# Bos taurus GSTM2 (Uncharacterized protein)

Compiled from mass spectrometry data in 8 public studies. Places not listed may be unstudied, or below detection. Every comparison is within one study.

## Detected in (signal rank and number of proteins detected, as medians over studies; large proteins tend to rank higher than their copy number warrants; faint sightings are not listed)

* vitreous humor	no. 360 of 1200 (1 study)
* endometrial epithelial cells	no. 670 of 1700 (1 study)
* cumulus cells	no. 1100 of 2100 (1 study)
* testis	no. 1700 of 4400 (1 study)
* kidney	no. 2600 of 5200 (1 study)
* arcuate nucleus	no. 2800 of 4300 (1 study)

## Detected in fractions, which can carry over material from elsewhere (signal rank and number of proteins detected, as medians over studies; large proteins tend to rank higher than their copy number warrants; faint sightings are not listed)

* milk, extracellular vesicles	no. 130 of 500 (1 study)
* vitreous humor, extracellular vesicles	no. 260 of 970 (1 study)

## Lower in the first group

* mechanical injury vs uninjured [culture medium of knee articular cartilage explants from 1-2-week-old calves]: 3.3x (n=3)
* injury plus cytokines vs untreated [culture medium of knee articular cartilage explants from 1-2-week-old calves]: 2.3x (n=3)